Title: Proteins biotinylated by catalytically inactive miniTurboID-DPP9 in human HEK293 DPP9-knockout cells under thapsigargin-induced ER stress [1-228 of 684]

DPP9 is a cytosolic proline-specific dipeptidyl peptidase that can also act through protein–protein interactions. HEK293 cells lacking endogenous DPP9 carried a doxycycline-inducible DPP9 fused to the biotin ligase miniTurboID, with the catalytic serine replaced by alanine (S730A) so that the enzyme cannot cut. After induction, the cells were given thapsigargin, a SERCA pump inhibitor that empties ER calcium stores and triggers ER stress, together with biotin for 2 h. Streptavidin-captured proteins were compared with those from the same cells treated identically but without doxycycline, so that no bait was made.

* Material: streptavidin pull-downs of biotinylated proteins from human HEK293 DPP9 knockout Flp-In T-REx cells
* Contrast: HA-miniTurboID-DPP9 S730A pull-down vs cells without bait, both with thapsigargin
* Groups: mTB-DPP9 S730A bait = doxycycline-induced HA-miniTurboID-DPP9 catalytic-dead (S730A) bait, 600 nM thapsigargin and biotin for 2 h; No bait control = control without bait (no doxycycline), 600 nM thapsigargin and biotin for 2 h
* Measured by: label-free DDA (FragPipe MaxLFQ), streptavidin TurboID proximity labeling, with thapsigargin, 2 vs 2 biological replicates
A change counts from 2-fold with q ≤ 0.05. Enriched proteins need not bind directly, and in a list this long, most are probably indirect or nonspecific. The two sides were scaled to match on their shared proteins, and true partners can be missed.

Of 3361 proteins tested, 684 were enriched.

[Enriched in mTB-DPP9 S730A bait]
symbol,fold,replicates_agreeing,q
DPP9,580x,2/2,0.001
CCT8,130x,2/2,0.0001
SYAP1,110x,2/2,0.0001
UBAP2L,67x,2/2,2e-05
CCT7,60x,2/2,1e-05
TAGLN2,56x,2/2,6e-05
SHTN1,53x,2/2,1e-05
PDLIM1,53x,2/2,1e-05
PHAF1,47x,2/2,0.0006
NEK9,45x,2/2,3e-05
SPAG9,33x,2/2,3e-05
BABAM2,31x,2/2,0.0002
NUP133,29x,2/2,0.0001
PKN1,29x,2/2,3e-05
CCT2,28x,2/2,1e-05
CD2AP,28x,2/2,1e-05
CCT5,28x,2/2,1e-05
CCT4,27x,2/2,1e-05
FLNA,27x,2/2,2e-05
MAVS,27x,2/2,2e-05
PAK2,25x,2/2,1e-05
TTLL4,24x,2/2,3e-05
SPART,24x,2/2,1e-05
CCT3,23x,2/2,2e-05
TRIP4,23x,2/2,0.0005
FAM83G,22x,2/2,6e-05
TNRC6B,21x,2/2,7e-05
PALD1,21x,2/2,0.007
TCP1,21x,2/2,1e-05
FASN,21x,2/2,1e-05
CHMP4B,20x,2/2,6e-05
RABGAP1,20x,2/2,7e-05
EIF4G2,20x,2/2,2e-05
DPYSL3,18x,2/2,2e-05
BCAS3,18x,2/2,0.0002
JPT2,17x,2/2,1e-05
ERBIN,17x,2/2,0.0001
SEC16A,17x,2/2,0.001
SCYL1,17x,2/2,5e-05
PIK3C2A,17x,2/2,3e-05
DOCK7,16x,2/2,2e-05
CRMP1,16x,2/2,3e-05
PDXDC1,16x,2/2,0.0001
CCT6A,16x,2/2,2e-05
STIM1,16x,2/2,6e-05
KIF11,15x,2/2,0.0002
BUB1B,15x,2/2,7e-05
ARHGAP35,15x,2/2,0.001
SAV1,15x,2/2,0.0001
UNC45A,15x,2/2,0.0006
AIP,15x,2/2,2e-05
SMG9,14x,2/2,7e-05
DPYSL2,14x,2/2,2e-05
TAB1,14x,2/2,0.0001
UBAP2,14x,2/2,0.0001
UPF1,14x,2/2,4e-05
STRN4,13x,2/2,0.0004
TRIM9,13x,2/2,3e-05
MAP4,13x,2/2,2e-05
ERCC6L,12x,2/2,0.0002
SORBS1,12x,2/2,0.0002
TTK,12x,2/2,7e-05
ARFGAP1,12x,2/2,0.0002
CEP43,11x,2/2,0.0005
CRTC3,11x,2/2,0.0003
GAPVD1,11x,2/2,0.0001
GLO1,11x,2/2,0.0006
GIGYF2,11x,2/2,6e-05
WIPF2,11x,2/2,3e-05
STRN,11x,2/2,0.0005
ELP5,11x,2/2,0.0002
LIMD1,11x,2/2,0.0004
ELP1,11x,2/2,7e-05
ASCC3,10x,2/2,3e-05
NUP88,10x,2/2,6e-05
TTC4,10x,2/2,4e-05
ASCC1,10x,2/2,6e-05
MYO6,10x,2/2,0.002
TTF2,10x,2/2,0.0001
NUP62,10x,2/2,7e-05
SNX5,9.9x,2/2,6e-05
ELP4,9.9x,2/2,0.04
MADD,9.7x,2/2,6e-05
ASCC2,9.7x,2/2,6e-05
CCP110,9.6x,2/2,0.0004
BCAP31,9.5x,2/2,0.0001
FAM83B,9.4x,2/2,0.003
SEPTIN9,9.4x,2/2,4e-05
EFHD2,9.4x,2/2,4e-05
TRIP6,9.3x,2/2,0.001
DPYSL5,9.2x,2/2,0.001
APEH,9x,2/2,0.0004
PRKAB1,8.9x,2/2,0.0006
OGA,8.7x,2/2,0.0001
BAG2,8.6x,2/2,0.0003
EDC3,8.5x,2/2,2e-05
STON1,8.4x,2/2,0.0007
USP5,7.9x,2/2,0.0002
KRT19,7.9x,2/2,0.0002
RANBP2,7.9x,2/2,0.0005
DNAJC6,7.8x,2/2,0.0005
MTMR9,7.8x,2/2,0.002
RAB3GAP1,7.8x,2/2,0.0002
TLN1,7.8x,2/2,6e-05
AGO2,7.6x,2/2,0.0004
RNF214,7.5x,2/2,0.01
ANAPC1,7.4x,2/2,0.0007
AHCY,7.3x,2/2,6e-05
DBNL,7.3x,2/2,3e-05
POLR2M,7.3x,2/2,0.03
CFAP36,7.3x,2/2,0.0007
PATL1,7.3x,2/2,0.0001
CC2D1A,7.3x,2/2,0.0001
DCP1B,7.2x,2/2,0.004

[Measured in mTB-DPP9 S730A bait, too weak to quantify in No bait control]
gene_name,replicates_detected
CORO7,2/2
SIRT2,2/2
SNCA,2/2
CYLD,2/2
SQSTM1,2/2
C1orf198,2/2
MOB4,2/2
ANKRD52,2/2
TTC9C,2/2
COG1,2/2
CARD8,2/2
SNX7,2/2
IRS2,2/2
NUDT5,2/2
HAUS3,2/2
TANK,2/2
BABAM1,2/2
SMG7,2/2
PSAT1,2/2
MTR,2/2
CNOT8,2/2
HELZ,2/2
STAM,2/2
APBB1,2/2
ARHGEF18,2/2
ACTMAP,2/2
RHEB,2/2
MTUS1,2/2
TBC1D5,2/2
RUFY1,2/2
WIPF1,2/2
ZCCHC3,2/2
PAN3,2/2
HAUS5,2/2
PUM1,2/2
PTPN23,2/2
INVS,2/2
Q6ZSR9,2/2
TTC28,2/2
HAUS4,2/2
PLEKHG1,2/2
PEX14,2/2
TSTD2,2/2
STAMBPL1,2/2
XAB2,2/2
ACOT1,2/2
TCF12,2/2
MYO7B,2/2
IST1,2/2
SKA1,2/2
NRBP1,2/2
CDC37L1,2/2
SKA3,2/2
CLEC16A,2/2
KIFBP,2/2
XIAP,2/2
SH3D19,2/2
TNRC6C,2/2
TPD52,2/2
NUDT12,2/2
CTTNBP2NL,2/2
PHACTR2,2/2
SKA2,2/2
PIK3C3,2/2
ELP6,2/2
GPRIN1,2/2
STK4,2/2
FGD1,2/2
HAUS6,2/2
TFG,2/2
OIP5,2/2
TAB3,2/2
TTC1,2/2
TOB2,2/2
VPS37A,2/2
HAUS7,2/2
GGA1,2/2
COMMD10,2/2
LYPLA2,2/2
CIP2A,2/2
NUDCD3,2/2
MB21D2,2/2
PPP1R13L,2/2
CCDC102A,2/2
EPS15,2/2
METTL2B,2/2
EXOC4,2/2
KIAA1191,2/2
AHI1,2/2
ARPIN,2/2
SPATA2L,2/2
DNMBP,2/2
TBC1D2B,2/2
TPD52L2,2/2
ISY1,2/2
CTU2,2/2
LRCH1,2/2
ARHGEF5,2/2
MRPL28,2/2
UBAP1,2/2
CENPH,2/2
ECHDC1,2/2
PRUNE1,2/2
KEAP1,2/2
AKAP1,2/2
CNOT2,2/2
NUP58,2/2
ZFYVE1,2/2
SMG8,2/2
N4BP2,2/2
SNAP47,2/2
CRCP,2/2
GGA2,2/2
DCTN4,2/2

Six subunits of the CCT/TRiC chaperonin (CCT2, CCT3, CCT4, CCT5, CCT7, CCT8) are strongly enriched, alongside the known DPP9 partner CARD8. Also enriched are the autophagy receptor SQSTM1 and ubiquitin-signalling proteins such as the deubiquitinase CYLD and the BRISC subunit BABAM2. Because the bait is catalytically dead, these proximities do not depend on DPP9 cleaving its neighbours.